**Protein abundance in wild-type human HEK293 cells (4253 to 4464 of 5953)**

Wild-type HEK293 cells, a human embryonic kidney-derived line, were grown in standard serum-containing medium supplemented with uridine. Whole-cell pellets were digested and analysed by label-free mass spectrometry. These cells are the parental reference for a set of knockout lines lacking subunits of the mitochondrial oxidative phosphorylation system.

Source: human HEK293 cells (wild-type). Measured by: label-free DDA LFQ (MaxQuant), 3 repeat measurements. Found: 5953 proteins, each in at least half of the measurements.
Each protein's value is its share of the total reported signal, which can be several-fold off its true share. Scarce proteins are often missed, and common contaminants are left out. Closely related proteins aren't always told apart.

rank	gene	accession	name	abundance (ppm)	found in
4253	KATNA1	O75449	Katanin p60 ATPase-containing subunit A1	17	3/3
4254	PARP2	Q9UGN5	Poly [ADP-ribose] polymerase 2	17	3/3
4255	METTL1	Q9UBP6	tRNA (guanine-N(7)-)-methyltransferase	17	3/3
4256	PRKG1	Q13976	cGMP-dependent protein kinase 1	17	2/3
4257	KDELR2	P33947	ER lumen protein-retaining receptor 2	17	3/3
4258	TTC27	Q6P3X3	Tetratricopeptide repeat protein 27	17	3/3
4259	VRK3	Q8IV63	Serine/threonine-protein kinase VRK3	17	3/3
4260	SATB2	Q9UPW6	DNA-binding protein SATB2	17	3/3
4261	MAN2A1	Q16706	Alpha-mannosidase 2	17	3/3
4262	KIFC1	Q9BW19	Kinesin-like protein KIFC1	17	3/3
4263	GFER	P55789	FAD-linked sulfhydryl oxidase ALR	17	3/3
4264	GLIPR2	Q9H4G4	Golgi-associated plant pathogenesis-related protein 1	17	3/3
4265	LCMT1	Q9UIC8	Leucine carboxyl methyltransferase 1	17	3/3
4266	WAPL	Q7Z5K2	Wings apart-like protein homolog	17	3/3
4267	MAPRE3	Q9UPY8	Microtubule-associated protein RP/EB family member 3	17	3/3
4268	ZFYVE16	Q7Z3T8	Zinc finger FYVE domain-containing protein 16	17	3/3
4269	MORC2	Q9Y6X9	ATPase MORC2	17	3/3
4270	RUSF1	Q96GQ5	RUS family member 1	17	3/3
4271	MT-ND4	P03905	NADH-ubiquinone oxidoreductase chain 4	17	3/3
4272	C5orf22	Q49AR2	UPF0489 protein C5orf22	17	3/3
4273	LACTB	P83111	Serine beta-lactamase-like protein LACTB, mitochondrial	17	3/3
4274	CBX2	Q14781	Chromobox protein homolog 2	16	3/3
4275	SELENOS	Q9BQE4	Selenoprotein S	16	2/3
4276	LPGAT1	Q92604	Acyl-CoA:lysophosphatidylglycerol acyltransferase 1	16	3/3
4277	AUH	Q13825	Methylglutaconyl-CoA hydratase, mitochondrial	16	3/3
4278	DDX19B	Q9UMR2	ATP-dependent RNA helicase DDX19B	16	3/3
4279	C11orf54	Q9H0W9	Ester hydrolase C11orf54	16	3/3
4280	FOXC1	Q12948	Forkhead box protein C1	16	3/3
4281	ARFGAP3	Q9NP61	ADP-ribosylation factor GTPase-activating protein 3	16	3/3
4282	ING5	Q8WYH8	Inhibitor of growth protein 5	16	3/3
4283	LRRC57	Q8N9N7	Leucine-rich repeat-containing protein 57	16	3/3
4284	RCCD1	A6NED2	RCC1 domain-containing protein 1	16	3/3
4285	CAP2	P40123	Adenylyl cyclase-associated protein 2	16	3/3
4286	UBR5	O95071	E3 ubiquitin-protein ligase UBR5	16	3/3
4287	SPECC1L	Q69YQ0	Cytospin-A	16	3/3
4288	DESI2	Q9BSY9	Deubiquitinase DESI2	16	3/3
4289	SLC7A2	P52569	Cationic amino acid transporter 2	16	3/3
4290	C11orf68	Q9H3H3	UPF0696 protein C11orf68	16	3/3
4291	CA5B	Q9Y2D0	Carbonic anhydrase 5B, mitochondrial	16	3/3
4292	COG7	P83436	Conserved oligomeric Golgi complex subunit 7	16	3/3
4293	ZNF512B	Q96KM6	Zinc finger protein 512B	16	3/3
4294	FAM114A2	Q9NRY5	Protein FAM114A2	16	3/3
4295	RAD18	Q9NS91	E3 ubiquitin-protein ligase RAD18	16	3/3
4296	MMP24OS	A0A0U1RRL7	Protein MMP24OS	16	3/3
4297	FREM2	Q5SZK8	FRAS1-related extracellular matrix protein 2	16	3/3
4298	OSBPL3	Q9H4L5	Oxysterol-binding protein-related protein 3	16	3/3
4299	ANLN	Q9NQW6	Anillin	16	3/3
4300	ATG2B	Q96BY7	Autophagy-related protein 2 homolog B	16	2/3
4301	INTS8	Q75QN2	Integrator complex subunit 8	16	3/3
4302	GINM1	Q9NU53	Glycoprotein integral membrane protein 1	16	2/3
4303	NUDT15	Q9NV35	Nucleotide triphosphate diphosphatase NUDT15	16	3/3
4304	RASA1	P20936	Ras GTPase-activating protein 1	16	3/3
4305	WASHC4	Q2M389	WASH complex subunit 4	16	3/3
4306	TUBB3	Q13509	Tubulin beta-3 chain	16	3/3
4307	PCYT2	Q99447	Ethanolamine-phosphate cytidylyltransferase	16	3/3
4308	TMEM38B	Q9NVV0	Trimeric intracellular cation channel type B	16	2/3
4309	PDE4DIP	Q5VU43	Myomegalin	16	2/3
4310	ING3	Q9NXR8	Inhibitor of growth protein 3	16	3/3
4311	POLR3C	Q9BUI4	DNA-directed RNA polymerase III subunit RPC3	16	3/3
4312	ATRN	O75882	Attractin	16	3/3
4313	HPF1	Q9NWY4	Histone PARylation factor 1	16	3/3
4314	DUSP12	Q9UNI6	Dual specificity protein phosphatase 12	16	3/3
4315	RAB11FIP5	Q9BXF6	Rab11 family-interacting protein 5	16	3/3
4316	ELP3	Q9H9T3	Elongator complex protein 3	16	3/3
4317	USP16	Q9Y5T5	Ubiquitin carboxyl-terminal hydrolase 16	16	2/3
4318	PCCA	P05165	Propionyl-CoA carboxylase alpha chain, mitochondrial	16	3/3
4319	PSMG4	Q5JS54	Proteasome assembly chaperone 4	16	3/3
4320	EPB41L5	Q9HCM4	Band 4.1-like protein 5	16	3/3
4321	FCF1	Q9Y324	rRNA-processing protein FCF1 homolog	16	2/3
4322	CHD8	Q9HCK8	Chromodomain-helicase-DNA-binding protein 8	16	3/3
4323	COL6A2	P12110	Collagen alpha-2(VI) chain	16	2/3
4324	BCOR	Q6W2J9	BCL-6 corepressor	16	3/3
4325	CASP9	P55211	Caspase-9	16	2/3
4326	EXOC3	O60645	Exocyst complex component 3	16	3/3
4327	FTSJ1	Q9UET6	tRNA (cytidine(32)/guanosine(34)-2'-O)-methyltransferase	16	3/3
4328	FKBP7	Q9Y680	Peptidyl-prolyl cis-trans isomerase FKBP7	16	3/3
4329	IKBKG	Q9Y6K9	NF-kappa-B essential modulator	16	3/3
4330	ERLEC1	Q96DZ1	Endoplasmic reticulum lectin 1	16	2/3
4331	COPRS	Q9NQ92	Coordinator of PRMT5 and differentiation stimulator	16	3/3
4332	NUDT3	O95989	Diphosphoinositol polyphosphate phosphohydrolase 1	16	3/3
4333	NARS2	Q96I59	Asparaginyl-tRNA synthetase	16	3/3
4334	ADGRE5	P48960	Adhesion G protein-coupled receptor E5	16	3/3
4335	PTPRA	P18433	Receptor-type tyrosine-protein phosphatase alpha	16	3/3
4336	PISD	Q9UG56	Phosphatidylserine decarboxylase proenzyme, mitochondrial	16	3/3
4337	TRMT11	Q7Z4G4	tRNA (guanine(10)-N(2))-methyltransferase TRMT11	16	3/3
4338	HIF1AN	Q9NWT6	Hypoxia-inducible factor 1-alpha inhibitor	16	3/3
4339	MRGBP	Q9NV56	MRG/MORF4L-binding protein	16	3/3
4340	ERCC4	Q92889	DNA repair endonuclease XPF	16	3/3
4341	STX16	O14662	Syntaxin-16	16	3/3
4342	ZMYND8	Q9ULU4	MYND-type zinc finger-containing chromatin reader ZMYND8	16	3/3
4343	BUD13	Q9BRD0	BUD13 homolog	16	3/3
4344	ABCF3	Q9NUQ8	ATP-binding cassette sub-family F member 3	16	3/3
4345	RBM45	Q8IUH3	RNA-binding protein 45	16	3/3
4346	SAMD1	Q6SPF0	Sterile alpha motif domain-containing protein 1	16	3/3
4347	NOL8	Q76FK4	Nucleolar protein 8	16	3/3
4348	PLPP6	Q8IY26	Polyisoprenoid diphosphate/phosphate phosphohydrolase PLPP6	16	3/3
4349	XRCC4	Q13426	DNA repair protein XRCC4	16	3/3
4350	ANKRD17	O75179	Ankyrin repeat domain-containing protein 17	16	3/3
4351	DHRS2	Q13268	Dehydrogenase/reductase SDR family member 2, mitochondrial	16	2/3
4352	GNB4	Q9HAV0	Guanine nucleotide-binding protein subunit beta-4	16	3/3
4353	SPRYD7	Q5W111	SPRY domain-containing protein 7	16	3/3
4354	DHRS11	Q6UWP2	Dehydrogenase/reductase SDR family member 11	16	3/3
4355	TSTD1	Q8NFU3	Thiosulfate:glutathione sulfurtransferase	16	3/3
4356	TARBP2	Q15633	RISC-loading complex subunit TARBP2	16	3/3
4357	TPRKB	Q9Y3C4	EKC/KEOPS complex subunit TPRKB	15	3/3
4358	PRKAA2	P54646	5'-AMP-activated protein kinase catalytic subunit alpha-2	15	3/3
4359	PMVK	Q15126	Phosphomevalonate kinase	15	3/3
4360	EPS8	Q12929	Epidermal growth factor receptor kinase substrate 8	15	3/3
4361	TAF6	P49848	Transcription initiation factor TFIID subunit 6	15	3/3
4362	ATG2A	Q2TAZ0	Autophagy-related protein 2 homolog A	15	2/3
4363	NAF1	Q96HR8	H/ACA ribonucleoprotein complex non-core subunit NAF1	15	2/3
4364	ARSB	P15848	Arylsulfatase B	15	3/3
4365	THYN1	Q9P016	Thymocyte nuclear protein 1	15	3/3
4366	NCOA3	Q9Y6Q9	Nuclear receptor coactivator 3	15	3/3
4367	HSD17B11	Q8NBQ5	Estradiol 17-beta-dehydrogenase 11	15	3/3
4368	ORC3	Q9UBD5	Origin recognition complex subunit 3	15	3/3
4369	RABEP2	Q9H5N1	Rab GTPase-binding effector protein 2	15	3/3
4370	POMP	Q9Y244	Proteasome maturation protein	15	3/3
4371	CERT1	Q9Y5P4	Ceramide transfer protein	15	3/3
4372	SYVN1	Q86TM6	E3 ubiquitin-protein ligase synoviolin	15	3/3
4373	NSMCE3	Q96MG7	Non-structural maintenance of chromosomes element 3 homolog	15	3/3
4374	DIAPH2	O60879	Protein diaphanous homolog 2	15	3/3
4375	PTCD1	O75127	Pentatricopeptide repeat-containing protein 1, mitochondrial	15	3/3
4376	ANO10	Q9NW15	Anoctamin-10	15	3/3
4377	PALLD	Q8WX93	Palladin	15	3/3
4378	JAK1	P23458	Tyrosine-protein kinase JAK1	15	3/3
4379	TM2D3	Q9BRN9	TM2 domain-containing protein 3	15	3/3
4380	COL6A1	P12109	Collagen alpha-1(VI) chain	15	3/3
4381	HECTD3	Q5T447	E3 ubiquitin-protein ligase HECTD3	15	3/3
4382	NCS1	P62166	Neuronal calcium sensor 1	15	3/3
4383	UBA5	Q9GZZ9	Ubiquitin-like modifier-activating enzyme 5	15	3/3
4384	CSNK1D	P48730	Casein kinase I isoform delta	15	3/3
4385	ISG20L2	Q9H9L3	Interferon-stimulated 20 kDa exonuclease-like 2	15	3/3
4386	MARS2	Q96GW9	Methionine--tRNA ligase, mitochondrial	15	3/3
4387	COMMD10	Q9Y6G5	COMM domain-containing protein 10	15	3/3
4388	FAM91A1	Q658Y4	Protein FAM91A1	15	3/3
4389	ZNF318	Q5VUA4	Zinc finger protein 318	15	3/3
4390	ZSWIM8	A7E2V4	Zinc finger SWIM domain-containing protein 8	15	3/3
4391	DPY19L1	Q2PZI1	Protein C-mannosyl-transferase DPY19L1	15	3/3
4392	SCFD2	Q8WU76	Sec1 family domain-containing protein 2	15	3/3
4393	KIF3A	Q9Y496	Kinesin-like protein KIF3A	15	3/3
4394	GSE1	Q14687	Genetic suppressor element 1	15	3/3
4395	INTS1	Q8N201	Integrator complex subunit 1	15	3/3
4396	NUDT16L1	Q9BRJ7	Tudor-interacting repair regulator protein	15	3/3
4397	SLC49A4	Q96SL1	Solute carrier family 49 member 4	15	2/3
4398	PARL	Q9H300	Presenilin-associated rhomboid-like protein, mitochondrial	15	3/3
4399	TOE1	Q96GM8	Target of EGR1 protein 1	15	3/3
4400	HLTF	Q14527	Helicase-like transcription factor	15	3/3
4401	NRF1	Q16656	Nuclear respiratory factor 1	15	3/3
4402	SGPP1	Q9BX95	Sphingosine-1-phosphate phosphatase 1	15	3/3
4403	SNX18	Q96RF0	Sorting nexin-18	15	3/3
4404	PDZD8	Q8NEN9	PDZ domain-containing protein 8	15	3/3
4405	GCC2	Q8IWJ2	GRIP and coiled-coil domain-containing protein 2	15	3/3
4406	EXOC6	Q8TAG9	Exocyst complex component 6	15	3/3
4407	PPFIBP1	Q86W92	Liprin-beta-1	15	3/3
4408	LPP	Q93052	Lipoma-preferred partner	15	3/3
4409	SBF1	O95248	Myotubularin-related protein 5	15	3/3
4410	SIKE1	Q9BRV8	Suppressor of IKBKE 1	15	2/3
4411	RPTOR	Q8N122	Regulatory-associated protein of mTOR	15	3/3
4412	SHKBP1	Q8TBC3	SH3KBP1-binding protein 1	15	3/3
4413	SFXN2	Q96NB2	Sideroflexin-2	15	3/3
4414	BCL10	O95999	B-cell lymphoma/leukemia 10	15	3/3
4415	NOL12	Q9UGY1	Nucleolar protein 12	15	2/3
4416	C1orf52	Q8N6N3	UPF0690 protein C1orf52	15	3/3
4417	CCS	O14618	Copper chaperone for superoxide dismutase	15	3/3
4418	RFLNB	Q8N5W9	Refilin-B	15	3/3
4419	CHD3	Q12873	Chromodomain-helicase-DNA-binding protein 3	15	3/3
4420	CACNA2D1	P54289	Voltage-dependent calcium channel subunit alpha-2/delta-1	15	3/3
4421	SLC39A3	Q9BRY0	Zinc transporter ZIP3	15	3/3
4422	PIK3R1	P27986	Phosphatidylinositol 3-kinase regulatory subunit alpha	15	3/3
4423	TIMM10B	Q9Y5J6	Mitochondrial import inner membrane translocase subunit Tim10 B	15	3/3
4424	ZKSCAN1	P17029	Zinc finger protein with KRAB and SCAN domains 1	15	3/3
4425	POMGNT2	Q8NAT1	Protein O-linked-mannose beta-1,4-N-acetylglucosaminyltransferase 2	15	3/3
4426	COX19	Q49B96	Cytochrome c oxidase assembly protein COX19	15	3/3
4427	PDLIM3	Q53GG5	PDZ and LIM domain protein 3	15	3/3
4428	DNTTIP1	Q9H147	Deoxynucleotidyltransferase terminal-interacting protein 1	15	3/3
4429	ACOT8	O14734	Acyl-coenzyme A thioesterase 8	15	2/3
4430	TFDP1	Q14186	Transcription factor Dp-1	15	3/3
4431	TBC1D24	Q9ULP9	TBC1 domain family member 24	15	3/3
4432	DUSP11	O75319	RNA/RNP complex-1-interacting phosphatase	15	3/3
4433	CAMSAP3	Q9P1Y5	Calmodulin-regulated spectrin-associated protein 3	15	3/3
4434	SIPA1L3	O60292	Signal-induced proliferation-associated 1-like protein 3	15	3/3
4435	MIF4GD	A9UHW6	MIF4G domain-containing protein	15	3/3
4436	CLASRP	Q8N2M8	CLK4-associating serine/arginine rich protein	15	3/3
4437	RBM7	Q9Y580	RNA-binding protein 7	15	3/3
4438	VPS26B	Q4G0F5	Vacuolar protein sorting-associated protein 26B	15	3/3
4439	MED27	Q6P2C8	Mediator of RNA polymerase II transcription subunit 27	15	3/3
4440	ALG9	Q9H6U8	Alpha-1,2-mannosyltransferase ALG9	15	3/3
4441	SELENOO	Q9BVL4	Protein adenylyltransferase SelO, mitochondrial	15	3/3
4442	GK2	Q14410	Glycerol kinase 2	15	2/3
4443	SETD2	Q9BYW2	Histone-lysine N-methyltransferase SETD2	15	3/3
4444	RNF185	Q96GF1	E3 ubiquitin-protein ligase RNF185	15	3/3
4445	FBXL20	Q96IG2	F-box/LRR-repeat protein 20	15	3/3
4446	ACP2	P11117	Lysosomal acid phosphatase	15	3/3
4447	INTS13	Q9NVM9	Integrator complex subunit 13	15	3/3
4448	TMF1	P82094	TATA element modulatory factor	15	3/3
4449	USF1	P22415	Upstream stimulatory factor 1	15	3/3
4450	TMEM115	Q12893	Transmembrane protein 115	15	3/3
4451	PDSS2	Q86YH6	All trans-polyprenyl-diphosphate synthase PDSS2	15	3/3
4452	TMEM41A	Q96HV5	Transmembrane protein 41A	15	3/3
4453	NBAS	A2RRP1	NBAS subunit of NRZ tethering complex	14	3/3
4454	LONP2	Q86WA8	Lon protease homolog 2, peroxisomal	14	3/3
4455	DNMT3A	Q9Y6K1	DNA (cytosine-5)-methyltransferase 3A	14	3/3
4456	EPHA2	P29317	Ephrin type-A receptor 2	14	3/3
4457	HMOX1	P09601	Heme oxygenase 1	14	3/3
4458	MAP7D1	Q3KQU3	MAP7 domain-containing protein 1	14	3/3
4459	COG6	Q9Y2V7	Conserved oligomeric Golgi complex subunit 6	14	3/3
4460	AGA	P20933	N(4)-(beta-N-acetylglucosaminyl)-L-asparaginase	14	3/3
4461	RALBP1	Q15311	RalA-binding protein 1	14	3/3
4462	ALG13	Q9NP73	UDP-N-acetylglucosamine transferase subunit ALG13	14	3/3
4463	TKFC	Q3LXA3	Triokinase/FMN cyclase	14	3/3
4464	ZMYM3	Q14202	Zinc finger MYM-type protein 3	14	3/3